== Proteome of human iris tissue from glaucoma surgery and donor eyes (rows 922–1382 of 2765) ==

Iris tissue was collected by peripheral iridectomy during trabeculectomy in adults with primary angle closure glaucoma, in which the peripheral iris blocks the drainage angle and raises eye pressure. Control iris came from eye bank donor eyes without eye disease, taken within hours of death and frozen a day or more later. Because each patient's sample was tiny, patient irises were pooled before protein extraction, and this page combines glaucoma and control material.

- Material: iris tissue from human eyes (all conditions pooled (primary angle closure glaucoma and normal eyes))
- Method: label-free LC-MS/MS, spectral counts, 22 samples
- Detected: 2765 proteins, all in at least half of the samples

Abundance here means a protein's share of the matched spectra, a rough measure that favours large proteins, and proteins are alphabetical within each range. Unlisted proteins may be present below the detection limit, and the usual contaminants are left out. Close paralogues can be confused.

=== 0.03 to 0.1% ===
gene	name
OCIAD1	OCIA domain-containing protein 1
SNX2	Sorting nexin-2
SRSF1	Serine/arginine-rich splicing factor 1

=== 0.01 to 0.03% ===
gene	description
ABCA8	ABC-type organic anion transporter ABCA8
ABCB6	ATP-binding cassette sub-family B member 6
ABHD14B	Putative protein-lysine deacylase ABHD14B
ABI3BP	Target of Nesh-SH3
ABLIM1	Actin-binding LIM protein 1
ACAA1	3-ketoacyl-CoA thiolase, peroxisomal
ACAD8	Isobutyryl-CoA dehydrogenase, mitochondrial
ACADS	Short-chain specific acyl-CoA dehydrogenase, mitochondrial
ACADSB	Short/branched chain specific acyl-CoA dehydrogenase, mitochondrial
ACTG1	Actin, cytoplasmic 2
ACTR1A	Alpha-centractin
ADAM10	Disintegrin and metalloproteinase domain-containing protein 10
ADAR	Double-stranded RNA-specific adenosine deaminase
ADRM1	Proteasomal ubiquitin receptor ADRM1
AGK	Acylglycerol kinase, mitochondrial
ALAD	Delta-aminolevulinic acid dehydratase
ALCAM	CD166 antigen
ALDH1A2	Retinal dehydrogenase 2
ALG2	Alpha-1,3/1,6-mannosyltransferase ALG2
ANO6	Anoctamin-6
ANP32A	Acidic leucine-rich nuclear phosphoprotein 32 family member A
ANXA3	Annexin A3
AP1G1	AP-1 complex subunit gamma-1
API5	Apoptosis inhibitor 5
APOD	Apolipoprotein D
APOOL	MICOS complex subunit MIC27
ARHGDIA	Rho GDP-dissociation inhibitor 1
ARHGEF7	Rho guanine nucleotide exchange factor 7
ARL3	ADP-ribosylation factor-like protein 3
ARL8B	ADP-ribosylation factor-like protein 8B
ARPC1A	Actin-related protein 2/3 complex subunit 1A
ARPC3	Actin-related protein 2/3 complex subunit 3
ASNA1	
ATP1B1	Sodium/potassium-transporting ATPase subunit beta-1
ATP2A3	Sarcoplasmic/endoplasmic reticulum calcium ATPase 3
ATP2B3	Plasma membrane calcium-transporting ATPase 3
ATP5MF	ATP synthase F(0) complex subunit f, mitochondrial
ATP5MG	ATP synthase F(0) complex subunit g, mitochondrial
ATP5PF	ATP synthase peripheral stalk subunit F6, mitochondrial
ATP6V1C1	V-type proton ATPase subunit C 1
ATP6V1E1	V-type proton ATPase subunit E 1
BCKDHA	2-oxoisovalerate dehydrogenase subunit alpha, mitochondrial
BCL2L13	Bcl-2-like protein 13
BSG	Basigin
C21orf33	ES1 protein homolog, mitochondrial
CA2	Carbonic anhydrase 2
CADM1	Cell adhesion molecule 1
CAP2	Adenylyl cyclase-associated protein 2
CASK	Peripheral plasma membrane protein CASK
CAV1	Caveolin-1
CAVIN2	Caveolae-associated protein 2
CAVIN3	Caveolae-associated protein 3
CBR3	Carbonyl reductase [NADPH] 3
CBX3	Chromobox protein homolog 3
CCAR2	Cell cycle and apoptosis regulator protein 2
CD163	Scavenger receptor cysteine-rich type 1 protein M130
CD59	CD59 glycoprotein
CD63	CD63 antigen
CD82	CD82 antigen
CHCHD3	MICOS complex subunit MIC19
CHID1	Chitinase domain-containing protein 1
CISD2	CDGSH iron-sulfur domain-containing protein 2
CKMT2	Creatine kinase S-type, mitochondrial
CLIC6	Chloride intracellular channel protein 6
CLTB	Clathrin light chain B
CMA1	Chymase
CMAS	N-acylneuraminate cytidylyltransferase
CMPK1	UMP-CMP kinase
CNPY2	Protein canopy homolog 2
COL15A1	Collagen alpha-1(XV) chain
COL4A6	Collagen alpha-6(IV) chain
COPS2	COP9 signalosome complex subunit 2
COPS5	COP9 signalosome complex subunit 5
COPS7A	COP9 signalosome complex subunit 7a
CORO1A	Coronin-1A
COX4I1	Cytochrome c oxidase subunit 4 isoform 1, mitochondrial
COX5A	Cytochrome c oxidase subunit 5A, mitochondrial
COX5B	Cytochrome c oxidase subunit 5B, mitochondrial
CPA3	Mast cell carboxypeptidase A
CPPED1	Serine/threonine-protein phosphatase CPPED1
CPQ	Carboxypeptidase Q
CPT1A	Carnitine O-palmitoyltransferase 1, liver isoform
CRK	Adapter molecule crk
CRKL	Crk-like protein
CSE1L	Exportin-2
CSNK2A1/CSNK2A3	Casein kinase II subunit alpha
CSTB	Cystatin-B
CTBP1	C-terminal-binding protein 1
CTNNA2	Catenin alpha-2
CTTN	Src substrate cortactin
CUL3	Cullin-3
CYB5A	Cytochrome b5
CYB5B	Cytochrome b5 type B
CYB5R2	NADH-cytochrome b5 reductase 2
CYCS	Cytochrome c
DAD1	Dolichyl-diphosphooligosaccharide--protein glycosyltransferase subunit DAD1
DBN1	Drebrin
DBNL	Drebrin-like protein
DCPS	m7GpppX diphosphatase
DCTN4	Dynactin subunit 4
DDT	D-dopachrome decarboxylase
DDX19A/DDX19B	ATP-dependent RNA helicase DDX19A
DECR1	2,4-dienoyl-CoA reductase [(3E)-enoyl-CoA-producing], mitochondrial
DHX15	ATP-dependent RNA helicase DHX15
DKC1	H/ACA ribonucleoprotein complex subunit DKC1
DLG1	Disks large homolog 1
DNAJA2	DnaJ homolog subfamily A member 2
DNAJC10	DnaJ homolog subfamily C member 10
DNAJC11	DnaJ homolog subfamily C member 11
DPM1	Dolichol-phosphate mannosyltransferase subunit 1
DSG2	Desmoglein-2
DUT	Deoxyuridine 5'-triphosphate nucleotidohydrolase, mitochondrial
DYNC1LI2	Cytoplasmic dynein 1 light intermediate chain 2
ECI2	Enoyl-CoA delta isomerase 2
EEF1B2	Elongation factor 1-beta
EIF1	Eukaryotic translation initiation factor 1
EIF2AK2	Interferon-induced, double-stranded RNA-activated protein kinase
EIF3H	Eukaryotic translation initiation factor 3 subunit H
EIF3M	Eukaryotic translation initiation factor 3 subunit M
EIF4H	Eukaryotic translation initiation factor 4H
EIF6	Eukaryotic translation initiation factor 6
ELOB	Elongin-B
ENOPH1	Enolase-phosphatase E1
EPHX2	Bifunctional epoxide hydrolase 2
EPS15	Epidermal growth factor receptor substrate 15
ERMP1	Endoplasmic reticulum metallopeptidase 1
ETFDH	Electron transfer flavoprotein-ubiquinone oxidoreductase, mitochondrial
FAF2	FAS-associated factor 2
FAHD2A/FAHD2B	Oxaloacetate tautomerase FAHD2A, mitochondrial
FAM120A	Constitutive coactivator of PPAR-gamma-like protein 1
FAM213A	Redox-regulatory protein FAM213A
FARSA	Phenylalanine--tRNA ligase alpha subunit
FIS1	Mitochondrial fission 1 protein
FKBP3	Peptidyl-prolyl cis-trans isomerase FKBP3
FKBP4	Peptidyl-prolyl cis-trans isomerase FKBP4
FMO1	Flavin-containing monooxygenase 1
FMOD	Fibromodulin
FRZB	Secreted frizzled-related protein 3
FUBP1	Far upstream element-binding protein 1
GAA	Lysosomal alpha-glucosidase
GALK1	Galactokinase
GAP43	Neuromodulin
GARS1	Glycine--tRNA ligase
GART	Trifunctional purine biosynthetic protein adenosine-3
GBE1	1,4-alpha-glucan-branching enzyme
GCN1	Stalled ribosome sensor GCN1
GGH	Gamma-glutamyl hydrolase
GHDC	GH3 domain-containing protein
GLIPR2	Golgi-associated plant pathogenesis-related protein 1
GLO1	Lactoylglutathione lyase
GLOD4	Glyoxalase domain-containing protein 4
GLS	Glutaminase kidney isoform, mitochondrial
GMPR	GMP reductase 1
GNAI3	Guanine nucleotide-binding protein G(i) subunit alpha-3
GNG12	Guanine nucleotide-binding protein G(I)/G(S)/G(O) subunit gamma-12
GNPDA2	Glucosamine-6-phosphate deaminase 2
GPS1	COP9 signalosome complex subunit 1
GPX3	Glutathione peroxidase 3
GSTK1	Glutathione S-transferase kappa 1
GSTT1	Glutathione S-transferase theta-1
GTF2I	General transcription factor II-I
H1-0	Histone H1.0
H1-4	Histone H1.4
HAAO	3-hydroxyanthranilate 3,4-dioxygenase
HACD3	Very-long-chain (3R)-3-hydroxyacyl-CoA dehydratase 3
HARS	Histidine--tRNA ligase, cytoplasmic
HDGF	Hepatoma-derived growth factor
HEBP2	Heme-binding protein 2
HEXA	Beta-hexosaminidase subunit alpha
HGS	Hepatocyte growth factor-regulated tyrosine kinase substrate
HHATL	Protein-cysteine N-palmitoyltransferase HHAT-like protein
HINT1	Adenosine 5'-monophosphoramidase HINT1
HINT3	Adenosine 5'-monophosphoramidase HINT3
HLA-C	HLA class I histocompatibility antigen, C alpha chain
HLA-DRA	HLA class II histocompatibility antigen, DR alpha chain
HMGCL	Hydroxymethylglutaryl-CoA lyase, mitochondrial
HMGN1	Non-histone chromosomal protein HMG-14
HNRNPD	Heterogeneous nuclear ribonucleoprotein D0
HNRNPDL	Heterogeneous nuclear ribonucleoprotein D-like
HNRNPH2	Heterogeneous nuclear ribonucleoprotein H2
HNRNPH3	Heterogeneous nuclear ribonucleoprotein H3
HPCAL1	Hippocalcin-like protein 1
HPGD	15-hydroxyprostaglandin dehydrogenase [NAD(+)]
HPRT1	Hypoxanthine-guanine phosphoribosyltransferase
HPX	Hemopexin
HSD17B11	Estradiol 17-beta-dehydrogenase 11
HSDL2	Hydroxysteroid dehydrogenase-like protein 2
HSPB6	Heat shock protein beta-6
HSPE1	10 kDa heat shock protein, mitochondrial
IAH1	Isoamyl acetate-hydrolyzing esterase 1 homolog
IDH3B	Isocitrate dehydrogenase [NAD] subunit beta, mitochondrial
IFI16	Gamma-interferon-inducible protein 16
IGFBP7	Insulin-like growth factor-binding protein 7
IGHG3	Immunoglobulin heavy constant gamma 3
IGHM	Immunoglobulin heavy constant mu
IMPDH2	Inosine-5'-monophosphate dehydrogenase 2
IST1	IST1 homolog
ITIH2	Inter-alpha-trypsin inhibitor heavy chain H2
KCNJ13	Inward rectifier potassium channel 13
KCTD12	BTB/POZ domain-containing protein KCTD12
KDELC2	KDEL motif-containing protein 2
KDSR	3-ketodihydrosphingosine reductase
KHDRBS1	KH domain-containing, RNA-binding, signal transduction-associated protein 1
KLC1	Kinesin light chain 1
KPNA4/KPNA3	Importin subunit alpha-3
LAMA2	Laminin subunit alpha-2
LAMP2	Lysosome-associated membrane glycoprotein 2
LAMTOR1	Ragulator complex protein LAMTOR1
LAMTOR5	Ragulator complex protein LAMTOR5
LANCL1	Glutathione S-transferase LANCL1
LASP1	LIM and SH3 domain protein 1
LCP1	Plastin-2
LEMD2	LEM domain-containing protein 2
LGALS3BP	Galectin-3-binding protein
LIMS1	LIM and senescent cell antigen-like-containing domain protein 1
LMAN2	Vesicular integral-membrane protein VIP36
LNPK	Endoplasmic reticulum junction formation protein lunapark
LPCAT2	Lysophosphatidylcholine acyltransferase 2
LRPAP1	Alpha-2-macroglobulin receptor-associated protein
LTBP1	Latent-transforming growth factor beta-binding protein 1
LTBP2	Latent-transforming growth factor beta-binding protein 2
LYZ	Lysozyme C
MACROD1	ADP-ribose glycohydrolase MACROD1
MACROH2A2	Core histone macro-H2A.2
MAGT1	Dolichyl-diphosphooligosaccharide--protein glycosyltransferase subunit MAGT1
MAOA	Amine oxidase [flavin-containing] A
MAP1A	Microtubule-associated protein 1A
MAP1S	Microtubule-associated protein 1S
MARS1	Methionine--tRNA ligase, cytoplasmic
MAT2A	S-adenosylmethionine synthase isoform type-2
MBOAT7	Membrane-bound acylglycerophosphatidylinositol O-acyltransferase MBOAT7
ME2	NAD-dependent malic enzyme, mitochondrial
MFAP2	Microfibrillar-associated protein 2
MGLL	Monoglyceride lipase
MIF	Macrophage migration inhibitory factor
MLANA	Melanoma antigen recognized by T-cells 1
MOGS	Mannosyl-oligosaccharide glucosidase
MPI	Mannose-6-phosphate isomerase
MT-CO2	Cytochrome c oxidase subunit 2
MTAP	S-methyl-5'-thioadenosine phosphorylase
MYO6	Unconventional myosin-VI
NACA	Nascent polypeptide-associated complex subunit alpha, muscle-specific form
NAGK	N-acetyl-D-glucosamine kinase
NAMPT	Nicotinamide phosphoribosyltransferase
NANS	N-acetylneuraminate-9-phosphate synthase
NAXE	NAD(P)H-hydrate epimerase
NCLN	BOS complex subunit NCLN
NCSTN	Nicastrin
NDRG2	Protein NDRG2
NDUFA11	NADH dehydrogenase [ubiquinone] 1 alpha subcomplex subunit 11
NDUFA2	NADH dehydrogenase [ubiquinone] 1 alpha subcomplex subunit 2
NDUFA5	NADH dehydrogenase [ubiquinone] 1 alpha subcomplex subunit 5
NDUFA7	NADH dehydrogenase [ubiquinone] 1 alpha subcomplex subunit 7
NDUFA8	NADH dehydrogenase [ubiquinone] 1 alpha subcomplex subunit 8
NDUFB10	NADH dehydrogenase [ubiquinone] 1 beta subcomplex subunit 10
NDUFB9	NADH dehydrogenase [ubiquinone] 1 beta subcomplex subunit 9
NDUFS2	NADH dehydrogenase [ubiquinone] iron-sulfur protein 2, mitochondrial
NDUFS8	NADH dehydrogenase [ubiquinone] iron-sulfur protein 8, mitochondrial
NDUFV2	NADH dehydrogenase [ubiquinone] flavoprotein 2, mitochondrial
NEFL	Neurofilament light polypeptide
NIPSNAP1	Protein NipSnap homolog 1
NIT1	Deaminated glutathione amidase
NME1/NME2	Nucleoside diphosphate kinase A
NOP58	Nucleolar protein 58
NPLOC4	Nuclear protein localization protein 4 homolog
NQO1	NAD(P)H dehydrogenase [quinone] 1
NQO2	Ribosyldihydronicotinamide dehydrogenase [quinone]
NT5C	5'(3')-deoxyribonucleotidase, cytosolic type
NT5E	5'-nucleotidase
NTPCR	Cancer-related nucleoside-triphosphatase
NUCKS1	Nuclear ubiquitous casein and cyclin-dependent kinase substrate 1
NUDC	Nuclear migration protein nudC
NUDT21	Cleavage and polyadenylation specificity factor subunit 5
OAT	Ornithine aminotransferase, mitochondrial
OSBPL8	Oxysterol-binding protein-related protein 8
P4HA1	Prolyl 4-hydroxylase subunit alpha-1
PACSIN2	Protein kinase C and casein kinase substrate in neurons protein 2
PACSIN3	Protein kinase C and casein kinase substrate in neurons protein 3
PAFAH1B3	Platelet-activating factor acetylhydrolase IB subunit alpha1
PALLD	Palladin
PCK2	Phosphoenolpyruvate carboxykinase [GTP], mitochondrial
PDAP1	28 kDa heat- and acid-stable phosphoprotein
PDIA5	Protein disulfide-isomerase A5
PDLIM1	PDZ and LIM domain protein 1
PDLIM5	PDZ and LIM domain protein 5
PDLIM7	PDZ and LIM domain protein 7
PFKFB2	6-phosphofructo-2-kinase/fructose-2,6-bisphosphatase 2
PFN2	Profilin-2
PGM2	Phosphopentomutase
PICALM	Phosphatidylinositol-binding clathrin assembly protein
PIR	Pirin
PLBD2	Putative phospholipase B-like 2
PLEKHO2	Pleckstrin homology domain-containing family O member 2
PLPP1	Phospholipid phosphatase 1
PLPP3	Phospholipid phosphatase 3
PML	Protein PML
PON2	Serum paraoxonase/arylesterase 2
PPIF	Peptidyl-prolyl cis-trans isomerase F, mitochondrial
PPM1F	Protein phosphatase 1F
PPP1CC	Serine/threonine-protein phosphatase PP1-gamma catalytic subunit
PPP1R7	Protein phosphatase 1 regulatory subunit 7
PPP2CA/PPP2CB	Serine/threonine-protein phosphatase 2A catalytic subunit alpha isoform
PPP2R2A	Serine/threonine-protein phosphatase 2A 55 kDa regulatory subunit B alpha isoform
PPT1	Palmitoyl-protein thioesterase 1
PRCP	Lysosomal Pro-X carboxypeptidase
PRKACA	cAMP-dependent protein kinase catalytic subunit alpha
PRKAG1	5'-AMP-activated protein kinase subunit gamma-1
PRKRA	Interferon-inducible double-stranded RNA-dependent protein kinase activator A
PRMT1	Protein arginine N-methyltransferase 1
PRPS1	Ribose-phosphate pyrophosphokinase 1
PRPSAP1	Phosphoribosyl pyrophosphate synthase-associated protein 1
PSIP1	PC4 and SFRS1-interacting protein
PSMA2	Proteasome subunit alpha type-2
PSMA3	Proteasome subunit alpha type-3
PSMB1	Proteasome subunit beta type-1
PSMB3	Proteasome subunit beta type-3
PSMB4	Proteasome subunit beta type-4
PSMC6	26S proteasome regulatory subunit 10B
PSMD4	26S proteasome non-ATPase regulatory subunit 4
PSMD7	26S proteasome non-ATPase regulatory subunit 7
PSME2	Proteasome activator complex subunit 2
PSPC1	Paraspeckle component 1
PTGES2	Prostaglandin E synthase 2
PTPA	Serine/threonine-protein phosphatase 2A activator
PUF60	Poly(U)-binding-splicing factor PUF60
PURB	Transcriptional regulator protein Pur-beta
QPRT	Nicotinate-nucleotide pyrophosphorylase [carboxylating]
RAB34	Ras-related protein Rab-34
RAB6A	Ras-related protein Rab-6A
RAC1	Ras-related C3 botulinum toxin substrate 1
RALY	RNA-binding protein Raly
RAP2B	Ras-related protein Rap-2b
RBBP4/RBBP7	Histone-binding protein RBBP4
RBMX/RBMXL1	RNA-binding motif protein, X chromosome
RBP1	Retinol-binding protein 1
RCN1	Reticulocalbin-1
RCN2	Reticulocalbin-2
RDH11	Retinol dehydrogenase 11
RDH14	Retinol dehydrogenase 14
REEP5	Receptor expression-enhancing protein 5
RHOT1	Mitochondrial Rho GTPase 1
RMDN3	Regulator of microtubule dynamics protein 3
RO60	RNA-binding protein RO60
RPA1	Replication protein A 70 kDa DNA-binding subunit
RPL10	Large ribosomal subunit protein uL16
RPL10A	Large ribosomal subunit protein uL1
RPL11	Large ribosomal subunit protein uL5
RPL14	Large ribosomal subunit protein eL14
RPL15	Large ribosomal subunit protein eL15
RPL18	Large ribosomal subunit protein eL18
RPL18A	Large ribosomal subunit protein eL20
RPL24	Large ribosomal subunit protein eL24
RPL27	Large ribosomal subunit protein eL27
RPL8	Large ribosomal subunit protein uL2
RPLP1	Large ribosomal subunit protein P1
RPS11	Small ribosomal subunit protein uS17
RPS13	Small ribosomal subunit protein uS15
RPS14	Small ribosomal subunit protein uS11
RPS16	Small ribosomal subunit protein uS9
RPS19	Small ribosomal subunit protein eS19
RPS20	Small ribosomal subunit protein uS10
RPS21	Small ribosomal subunit protein eS21
RPS7	Small ribosomal subunit protein eS7
RRAGC/RRAGD	Ras-related GTP-binding protein C
S100A10	Protein S100-A10
S100A11	Protein S100-A11
SAR1A	Small COPII coat GTPase SAR1A
SCCPDH	Saccharopine dehydrogenase-like oxidoreductase
SCRN2	Secernin-2
SDHB	Succinate dehydrogenase [ubiquinone] iron-sulfur subunit, mitochondrial
SEC13	Protein SEC13 homolog
SEC24C	Protein transport protein Sec24C
SEC31A	Protein transport protein Sec31A
SEPTIN10	Septin-10
SEPTIN8	Septin-8
SERPINB1	Leukocyte elastase inhibitor
SERPINF1	Pigment epithelium-derived factor
SET	Protein SET
SF3B2	Splicing factor 3B subunit 2
SGCB	Beta-sarcoglycan
SGCE	Epsilon-sarcoglycan
SHMT2	Serine hydroxymethyltransferase, mitochondrial
SLC12A9	Solute carrier family 12 member 9
SLC25A1	Tricarboxylate transport protein, mitochondrial
SLC25A5	ADP/ATP translocase 2
SLC25A6	ADP/ATP translocase 3
SLC7A5	Large neutral amino acids transporter small subunit 1
SMC1A	Structural maintenance of chromosomes protein 1A
SNCA	Alpha-synuclein
SNRPD2	Small nuclear ribonucleoprotein Sm D2
SNRPD3	Small nuclear ribonucleoprotein Sm D3
SNU13	NHP2-like protein 1
SNX3	Sorting nexin-3
SNX6	Sorting nexin-6
SOD2	Superoxide dismutase [Mn], mitochondrial
SOD3	Extracellular superoxide dismutase [Cu-Zn]
SPCS2	Signal peptidase complex subunit 2
SPR	Sepiapterin reductase
SQSTM1	Sequestosome-1
SRM	Spermidine synthase
SRP14	Signal recognition particle 14 kDa protein
STAT1	Signal transducer and activator of transcription 1-alpha/beta
STEAP4	Metalloreductase STEAP4
STIM1	Stromal interaction molecule 1
STK24	Serine/threonine-protein kinase 24
STRAP	Serine-threonine kinase receptor-associated protein
STT3A	Dolichyl-diphosphooligosaccharide--protein glycosyltransferase subunit STT3A
STX12	Syntaxin-12
STXBP3	Syntaxin-binding protein 3
SUSD2	Sushi domain-containing protein 2
SYNCRIP	Heterogeneous nuclear ribonucleoprotein Q
TARDBP	TAR DNA-binding protein 43
TBCA	Tubulin-specific chaperone A
TCIRG1	V-type proton ATPase 116 kDa subunit a 3
TECR	Very-long-chain enoyl-CoA reductase
TGOLN2	Trans-Golgi network integral membrane protein 2
THEM6	Protein THEM6
THSD7A	Thrombospondin type-1 domain-containing protein 7A
THY1	Thy-1 membrane glycoprotein
TKFC	Triokinase/FMN cyclase
TM9SF2	Transmembrane 9 superfamily member 2
TM9SF3	Transmembrane 9 superfamily member 3
TMED7	Transmembrane emp24 domain-containing protein 7
TMEM106B	Transmembrane protein 106B
TMEM33	Transmembrane protein 33
TMSB4X	Thymosin beta-4
TMX1	Thioredoxin-related transmembrane protein 1
TMX4	Thioredoxin-related transmembrane protein 4
TNKS1BP1	182 kDa tankyrase-1-binding protein
TNS2	Tensin-2
TOLLIP	Toll-interacting protein
TOP2B	DNA topoisomerase 2-beta
TPM1	Tropomyosin alpha-1 chain
TPM4	Tropomyosin alpha-4 chain
TRAP1	Heat shock protein 75 kDa, mitochondrial
TRIOBP	TRIO and F-actin-binding protein
TUBB6	Tubulin beta-6 chain
TUBG1/TUBG2	Tubulin gamma-1 chain
TWF2	Twinfilin-2
TXNRD1	Thioredoxin reductase 1, cytoplasmic
U2AF2	Splicing factor U2AF 65 kDa subunit
UBA6	Ubiquitin-like modifier-activating enzyme 6
UBE2L3	Ubiquitin-conjugating enzyme E2 L3
UBE4A	Ubiquitin conjugation factor E4 A
UBQLN2	Ubiquilin-2
UBXN6	UBX domain-containing protein 6
UCHL1	Ubiquitin carboxyl-terminal hydrolase isozyme L1
UQCRB	Cytochrome b-c1 complex subunit 7
UQCRH	Cytochrome b-c1 complex subunit 6, mitochondrial
USP7	Ubiquitin carboxyl-terminal hydrolase 7
VAPA	Vesicle-associated membrane protein-associated protein A
VASP	Vasodilator-stimulated phosphoprotein
VPS26A	Vacuolar protein sorting-associated protein 26A
VTI1B	Vesicle transport through interaction with t-SNAREs homolog 1B
VWA1	von Willebrand factor A domain-containing protein 1
XPNPEP1	Xaa-Pro aminopeptidase 1
XPO7	Exportin-7
YARS1	Tyrosine--tRNA ligase, cytoplasmic